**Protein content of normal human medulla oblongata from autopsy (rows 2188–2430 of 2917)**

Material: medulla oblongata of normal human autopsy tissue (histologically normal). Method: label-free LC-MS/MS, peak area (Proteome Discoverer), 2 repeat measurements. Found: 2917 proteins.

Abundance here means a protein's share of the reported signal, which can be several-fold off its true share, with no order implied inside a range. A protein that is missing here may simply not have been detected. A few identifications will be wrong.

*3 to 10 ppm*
- ABI2 – Abl interactor 2
- ACOT8 – Acyl-coenzyme A thioesterase 8
- ACOT9 – Acyl-coenzyme A thioesterase 9, mitochondrial
- ACOX3 – Peroxisomal acyl-coenzyme A oxidase 3
- ACSBG1 – Long-chain-fatty-acid--CoA ligase ACSBG1
- ACSL3 – Fatty acid CoA ligase Acsl3
- ACSL4 – Long-chain-fatty-acid--CoA ligase 4
- ADGRG1 – Adhesion G-protein coupled receptor G1
- AGAP1 – Arf-GAP with GTPase, ANK repeat and PH domain-containing protein 1
- AGPS – Alkyldihydroxyacetonephosphate synthase, peroxisomal
- AKT1 – RAC-alpha serine/threonine-protein kinase
- AKT2 – RAC-beta serine/threonine-protein kinase
- AKT3 – RAC-gamma serine/threonine-protein kinase
- ANXA11 – Annexin A11
- AP3D1 – AP-3 complex subunit delta-1
- ARCN1 – Coatomer subunit delta
- ARHGEF7 – Rho guanine nucleotide exchange factor 7
- ARMCX3 – Armadillo repeat-containing X-linked protein 3
- ARR3 – Arrestin-C
- ARSA – Arylsulfatase A
- ASAP1 – Arf-GAP with SH3 domain, ANK repeat and PH domain-containing protein 1
- ATP5ME – ATP synthase F(0) complex subunit e, mitochondrial
- ATP6AP1 – V-type proton ATPase subunit S1
- ATP6AP2 – Renin receptor
- ATP6V0D2 – V-type proton ATPase subunit d 2
- ATP8A1 – Phospholipid-transporting ATPase IA
- BCKDHA – 2-oxoisovalerate dehydrogenase subunit alpha, mitochondrial
- BIN2 – Bridging integrator 2
- BTBD17 – BTB/POZ domain-containing protein 17
- BZW1 – eIF5-mimic protein 2
- C1orf198 – Uncharacterized protein C1orf198
- C1QBP – Complement component 1 Q subcomponent-binding protein, mitochondrial
- C1QC – Complement C1q subcomponent subunit C
- CA5B – Carbonic anhydrase 5B, mitochondrial
- CAMK1D – Calcium/calmodulin-dependent protein kinase type 1D
- CBFB – Core-binding factor subunit beta
- CD200 – OX-2 membrane glycoprotein
- CDH10 – Cadherin-10
- CDH13 – Cadherin-13
- CDKN1B – Cyclin-dependent kinase inhibitor 1B
- CFAP20 – Cilia- and flagella-associated protein 20
- CHMP4B – Charged multivesicular body protein 4b
- CISD2 – CDGSH iron-sulfur domain-containing protein 2
- CLIP1 – CAP-Gly domain-containing linker protein 1
- CLSTN1 – Calsyntenin-1
- CMC4 – Cx9C motif-containing protein 4
- CNDP1 – Beta-Ala-His dipeptidase
- CNOT1 – CCR4-NOT transcription complex subunit 1
- CNPY3 – Protein canopy homolog 3
- CNPY4 – Protein canopy homolog 4
- CNTNAP4 – Contactin-associated protein-like 4
- COL4A2 – Collagen alpha-2(IV) chain
- COMMD9 – COMM domain-containing protein 9
- COPA – Coatomer subunit alpha
- CORO7 – Coronin-7
- CPM – Carboxypeptidase M
- CREG1 – Protein CREG1
- CUL4A – Cullin-4A
- DAG1 – Dystroglycan 1
- DCTD – Deoxycytidylate deaminase
- DDRGK1 – DDRGK domain-containing protein 1
- DENND5A – DENN domain-containing protein 5A
- DGUOK – Deoxyguanosine kinase, mitochondrial
- DHCR7 – 7-dehydrocholesterol reductase
- DHX15 – ATP-dependent RNA helicase DHX15
- DIRAS2 – GTP-binding protein Di-Ras2
- DMAC2L – ATP synthase subunit s, mitochondrial
- DMD – Dystrophin
- DMXL2 – DmX-like protein 2
- DOCK5 – Dedicator of cytokinesis protein 5
- DOHH – Deoxyhypusine hydroxylase
- DPY30 – Protein dpy-30 homolog
- DTNA – Dystrobrevin alpha
- DTNB – Dystrobrevin beta
- EDNRB – Endothelin receptor type B
- EIF1 – Eukaryotic translation initiation factor 1
- EIF2B1 – Translation initiation factor eIF2B subunit alpha
- EIF3F – Eukaryotic translation initiation factor 3 subunit F
- EIF4G3 – Eukaryotic translation initiation factor 4 gamma 3
- ELP1 – Elongator complex protein 1
- EPB41L5 – Band 4.1-like protein 5
- EPS15 – Epidermal growth factor receptor substrate 15
- ERI3 – ERI1 exoribonuclease 3
- EWSR1 – RNA-binding protein EWS
- EXOC1 – Exocyst complex component 1
- EXOC4 – Exocyst complex component 4
- FAM120A – Constitutive coactivator of PPAR-gamma-like protein 1
- FAM241B – Protein FAM241B
- FERMT1 – Fermitin family homolog 1
- FNBP1 – Formin-binding protein 1
- FTO – Alpha-ketoglutarate-dependent dioxygenase FTO
- FUOM – Fucose mutarotase
- FXYD6 – FXYD domain-containing ion transport regulator 6
- GAD1 – Glutamate decarboxylase 1
- GALK1 – Galactokinase
- GFUS – GDP-L-fucose synthase
- GGT5 – Glutathione hydrolase 5 proenzyme
- GLG1 – Golgi apparatus protein 1
- GPC1 – Glypican-1
- GRN – Progranulin
- GUK1 – Guanylate kinase
- GYG2 – Glycogenin-2
- HECW1 – E3 ubiquitin-protein ligase HECW1
- HECW2 – E3 ubiquitin-protein ligase HECW2
- HEXA – Beta-hexosaminidase subunit alpha
- HLA-E – HLA class I histocompatibility antigen, alpha chain E
- HSPBP1 – Hsp70-binding protein 1
- IFIT3 – Interferon-induced protein with tetratricopeptide repeats 3
- IFIT5 – Interferon-induced protein with tetratricopeptide repeats 5
- ILK – Scaffold protein ILK
- IMPDH2 – Inosine-5'-monophosphate dehydrogenase 2
- IQSEC2 – IQ motif and SEC7 domain-containing protein 2
- ITGB2 – Integrin beta-2
- ITPK1 – Inositol-tetrakisphosphate 1-kinase
- ITPR2 – Inositol 1,4,5-trisphosphate-gated calcium channel ITPR2
- JPT2 – Jupiter microtubule associated homolog 2
- KCNA4 – Potassium voltage-gated channel subfamily A member 4
- KCNA6 – Potassium voltage-gated channel subfamily A member 6
- KPNA3 – Importin subunit alpha-4
- L2HGDH – L-2-hydroxyglutarate dehydrogenase, mitochondrial
- LAMB2 – Laminin subunit beta-2
- LBP – Lipopolysaccharide-binding protein
- LILRB3 – Leukocyte immunoglobulin-like receptor subfamily B member 3
- LIMCH1 – LIM and calponin homology domains-containing protein 1
- LIMS1 – LIM and senescent cell antigen-like-containing domain protein 1
- LMCD1 – LIM and cysteine-rich domains protein 1
- LPCAT4 – Lysophospholipid acyltransferase LPCAT4
- LPP – Lipoma-preferred partner
- LRSAM1 – E3 ubiquitin-protein ligase LRSAM1
- MACROD2 – ADP-ribose glycohydrolase MACROD2
- MAPK12 – Mitogen-activated protein kinase 12
- MAPK14 – Mitogen-activated protein kinase 14
- MAPK8 – Mitogen-activated protein kinase 8
- MAPK8IP3 – C-Jun-amino-terminal kinase-interacting protein 3
- MBOAT7 – Membrane-bound acylglycerophosphatidylinositol O-acyltransferase MBOAT7
- MCTS1 – Malignant T-cell-amplified sequence 1
- MEAK7 – MTOR-associated protein MEAK7
- MELTF – Melanotransferrin
- MTMR10 – Myotubularin-related protein 10
- MYLK2 – Myosin light chain kinase 2, skeletal/cardiac muscle
- MYLK3 – Myosin light chain kinase 3
- MYO1D – Unconventional myosin-Id
- MYO1E – Unconventional myosin-Ie
- NAGA – Alpha-N-acetylgalactosaminidase
- NCOA7 – Nuclear receptor coactivator 7
- NCSTN – Nicastrin
- NEO1 – Neogenin
- NME3 – Nucleoside diphosphate kinase 3
- NUCB2 – Nucleobindin-2
- NUDT18 – 8-oxo-dGDP phosphatase NUDT18
- OSBPL11 – Oxysterol-binding protein-related protein 11
- PA2G4 – Proliferation-associated protein 2G4
- PALS1 – Protein PALS1
- PAM – Peptidyl-glycine alpha-amidating monooxygenase
- PBDC1 – Protein PBDC1
- PCBD1 – Pterin-4-alpha-carbinolamine dehydratase
- PCDH9 – Protocadherin-9
- PHKB – Phosphorylase b kinase regulatory subunit beta
- PI4KA – Phosphatidylinositol 4-kinase alpha
- PPM1F – Protein phosphatase 1F
- PPP2R5E – Serine/threonine-protein phosphatase 2A 56 kDa regulatory subunit epsilon isoform
- PPP6C – Serine/threonine-protein phosphatase 6 catalytic subunit
- PRPF8 – Pre-mRNA-processing-splicing factor 8
- PRUNE1 – Exopolyphosphatase PRUNE1
- PRXL2B – Prostamide/prostaglandin F synthase
- PSMB7 – Proteasome subunit beta type-7
- PTPN23 – Tyrosine-protein phosphatase non-receptor type 23
- PTPRF – Receptor-type tyrosine-protein phosphatase F
- PTRH2 – Peptidyl-tRNA hydrolase 2, mitochondrial
- RABGAP1 – Rab GTPase-activating protein 1
- RANGAP1 – Ran GTPase-activating protein 1
- RASA1 – Ras GTPase-activating protein 1
- REEP6 – Receptor expression-enhancing protein 6
- RELCH – RAB11-binding protein RELCH
- REPS1 – RalBP1-associated Eps domain-containing protein 1
- REPS2 – RalBP1-associated Eps domain-containing protein 2
- RER1 – Protein RER1
- RPL13A – Large ribosomal subunit protein uL13
- RPL28 – Large ribosomal subunit protein eL28
- RPL35A – Large ribosomal subunit protein eL33
- RPL36 – Large ribosomal subunit protein eL36
- RPS15A – Small ribosomal subunit protein uS8
- RPS6 – Small ribosomal subunit protein eS6
- RPS6KB1 – Ribosomal protein S6 kinase beta-1
- RPS6KB2 – Ribosomal protein S6 kinase beta-2
- RRM2B – Ribonucleoside-diphosphate reductase subunit M2 B
- SAR1B – Small COPII coat GTPase SAR1B
- SBF1 – Myotubularin-related protein 5
- SCRN3 – Secernin-3
- SEC13 – Protein SEC13 homolog
- SEC22B – Vesicle-trafficking protein SEC22b
- SEC24A – Protein transport protein Sec24A
- SEC24B – Protein transport protein Sec24B
- SELENOW – Selenoprotein W
- SERPINI2 – Serpin I2
- SF3B6 – Splicing factor 3B subunit 6
- SFXN3 – Sideroflexin-3
- SFXN5 – Sideroflexin-5
- SLC24A2 – Sodium/potassium/calcium exchanger 2
- SLC25A22 – Mitochondrial glutamate carrier 1
- SNRNP70 – U1 small nuclear ribonucleoprotein 70 kDa
- SNRPA – U1 small nuclear ribonucleoprotein A
- SNRPB2 – U2 small nuclear ribonucleoprotein B''
- SNRPD2 – Small nuclear ribonucleoprotein Sm D2
- SNU13 – NHP2-like protein 1
- SORT1 – Sortilin
- SPATA13 – Spermatogenesis-associated protein 13
- SPCS3 – Signal peptidase complex subunit 3
- SPRYD4 – SPRY domain-containing protein 4
- SRCIN1 – SRC kinase signaling inhibitor 1
- SRPRB – Signal recognition particle receptor subunit beta
- SRSF4 – Serine/arginine-rich splicing factor 4
- SRSF6 – Serine/arginine-rich splicing factor 6
- SSR4 – Translocon-associated protein subunit delta
- STK24 – Serine/threonine-protein kinase 24
- STK26 – Serine/threonine-protein kinase 26
- STK38L – Serine/threonine-protein kinase 38-like
- STXBP3 – Syntaxin-binding protein 3
- SUOX – Sulfite oxidase, mitochondrial
- SVIP – Small VCP/p97-interacting protein
- SYAP1 – Synapse-associated protein 1
- SYN3 – Synapsin-3
- SYNJ2BP – Synaptojanin-2-binding protein
- TIMM44 – Mitochondrial import inner membrane translocase subunit TIM44
- TJP1 – Tight junction protein 1
- TM9SF3 – Transmembrane 9 superfamily member 3
- TMX4 – Thioredoxin-related transmembrane protein 4
- TNPO3 – Transportin-3
- TNS3 – Tensin-3
- TOP2A – DNA topoisomerase 2-alpha
- TRIM21 – E3 ubiquitin-protein ligase TRIM21
- TSPAN15 – Tetraspanin-15
- TTC9C – Tetratricopeptide repeat protein 9C
- TXNDC5 – Thioredoxin domain-containing protein 5
- UBE2H – Ubiquitin-conjugating enzyme E2 H
- UGDH – UDP-glucose 6-dehydrogenase
- UMPS – Uridine 5'-monophosphate synthase
- UQCC1 – Ubiquinol-cytochrome c reductase complex assembly factor 1
- USP46 – Ubiquitin carboxyl-terminal hydrolase 46
- UVSSA – UV-stimulated scaffold protein A
- WDR44 – WD repeat-containing protein 44
- WDR7 – WD repeat-containing protein 7
- WDR77 – Methylosome protein WDR77